## rps2 (Small ribosomal subunit protein uS2), Methanococcus maripaludis

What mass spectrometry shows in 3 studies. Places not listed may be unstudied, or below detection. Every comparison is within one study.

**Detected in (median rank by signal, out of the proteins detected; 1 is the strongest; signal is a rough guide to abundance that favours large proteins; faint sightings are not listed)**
- cultured cells (Methanococcus maripaludis with Desulfovibrio vulgaris) [no. 100 of 3000 (1 study)]
- cultured cells [no. 51 of 730 (3 studies, 21 to 54)]

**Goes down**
- syntrophic coculture of Methanococcus maripaludis and Desulfovibrio vulgaris; HR2 coculture sample 1000 vs ancestral coculture: 1.7x (n=5)